== LOC_Os03g06230 (Expressed protein) in Oryza sativa ==

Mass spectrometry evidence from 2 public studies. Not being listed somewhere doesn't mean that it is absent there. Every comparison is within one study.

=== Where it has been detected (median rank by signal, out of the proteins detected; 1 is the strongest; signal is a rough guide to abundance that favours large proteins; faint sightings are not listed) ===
leaf (Oryza sativa with Magnaporthe oryzae): #190 of 2300 (1 study)
shoot: #2100 of 4300 (1 study)
shoot (Oryza sativa with Rhizoctonia solani): #2100 of 4300 (1 study)

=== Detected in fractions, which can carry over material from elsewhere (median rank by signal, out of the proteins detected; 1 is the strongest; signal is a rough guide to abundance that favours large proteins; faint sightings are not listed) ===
shoot, extracellular vesicles (Oryza sativa with Rhizoctonia solani): #990 of 3300 (1 study)
shoot, extracellular vesicles: #1100 of 3900 (1 study)